## Sus scrofa Biliverdin reductase B (BLVRB)

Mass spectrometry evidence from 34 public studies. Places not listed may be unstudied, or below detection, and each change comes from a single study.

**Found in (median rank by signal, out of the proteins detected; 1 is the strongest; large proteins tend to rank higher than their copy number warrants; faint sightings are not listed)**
- lung	rank 40 of 2800 (2 studies, 25 to 54)
- lung	rank 150 of 4200 (2 studies, 100 to 210)
- fermented sausage (Sus scrofa with Lactococcus lactis)	rank 150 of 1900 (1 study)
- liver	rank 230 of 3700 (2 studies, 210 to 240)
- lung upper lobe	rank 210 of 2900 (1 study)
- peripheral blood mononuclear cells	rank 210 of 2800 (1 study)
- right atrium	rank 290 of 5200 (1 study)
- kidney	rank 250 of 3300 (1 study)
- lung lower lobe	rank 270 of 3200 (1 study)
- longissimus dorsi muscle	rank 390 of 5100 (1 study)
- left atrium	rank 510 of 5200 (1 study)
- cecum	rank 430 of 3500 (1 study)
- heart	rank 360 of 2400 (1 study)
- blood plasma	rank 250 of 1000 (1 study)
- right ventricle	rank 570 of 5000 (1 study)
- pancreas	rank 660 of 6500 (2 studies, 640 to 690)
- pancreatic ductal organoids	rank 760 of 8300 (1 study)
- skeletal muscle	rank 460 of 3000 (1 study)
- heart left ventricle	rank 420 of 2400 (2 studies, 360 to 480)
- left ventricle	rank 620 of 5000 (1 study)
- distal colon	rank 540 of 3200 (1 study)
- endometrium	rank 700 of 5100 (1 study)
- cerebral cortex	rank 670 of 4600 (1 study)
- stomach pylorus	rank 570 of 3000 (1 study)
- duodenum	rank 620 of 3500 (1 study)
- proximal colon	rank 630 of 3500 (1 study)
- vocal fold	rank 430 of 1600 (1 study)
- sperm	rank 460 of 1800 (1 study)
- ileum	rank 630 of 3300 (1 study)
- caudate nucleus	rank 830 of 5100 (1 study)
- IPEC-J2 cells	rank 550 of 2000 (1 study)
- airway leukocytes	rank 600 of 2400 (1 study)
- glomerulus	rank 450 of 1400 (1 study)
- pituitary gland	rank 1000 of 6400 (1 study)
- IPEC-J2 cells (Sus scrofa with Salmonella enterica)	rank 580 of 2100 (1 study)
- cerebrospinal fluid	rank 440 of 740 (1 study)
- jejunum	rank 980 of 3500 (1 study)
- small intestine submucosa	rank 810 of 1300 (1 study)
- anterior pituitary cells	rank 1900 of 6400 (1 study)
- heart	rank 940 of 1400 (1 study)
- breast	rank 1400 of 2200 (1 study)
- artery	rank 1400 of 2100 (1 study)
- granulosa cells	rank 2400 of 4300 (1 study)

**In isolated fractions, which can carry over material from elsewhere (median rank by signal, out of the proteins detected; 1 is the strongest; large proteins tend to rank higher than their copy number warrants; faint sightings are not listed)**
- kidney, cytosol	rank 160 of 1600 (1 study)
- liver, cytosol	rank 160 of 1300 (1 study)
- liver, microsomes	rank 450 of 1800 (1 study)

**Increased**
- 240 days vs 60 days of age, in backfat of Ningxiang barrow pigs: 1.5-fold (n=3)
- 360 days vs 60 days of age, in backfat of Ningxiang barrow pigs: 1.3-fold (n=3)